## Toxoplasma gondii TGGT1_289980 HAD hydrolase, family IIA protein

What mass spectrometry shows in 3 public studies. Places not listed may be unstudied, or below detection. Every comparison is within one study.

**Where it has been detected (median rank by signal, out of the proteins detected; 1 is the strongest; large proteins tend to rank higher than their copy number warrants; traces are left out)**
  tachyzoites [#2500 of 4800 (2 studies, 2300 to 2800)]

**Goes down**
  iron depletion (deferoxamine) vs control — Toxoplasma gondii GT1 tachyzoites purified from infected human foreskin fibroblast cultures — 5.5× (n=3)
  1% oxygen vs 21% oxygen, in parasites with wild-type TgPRO — Toxoplasma gondii tachyzoites (RH dKU80 background) complemented with TgPRO, grown in human fibroblasts and isolated — 1.5× (n=3)
  1% oxygen vs 21% oxygen, in parasites with RNA-binding-deficient TgPRO mutant — Toxoplasma gondii tachyzoites (RH dKU80 background) complemented with TgPRO, grown in human fibroblasts and isolated — 1.3× (n=3)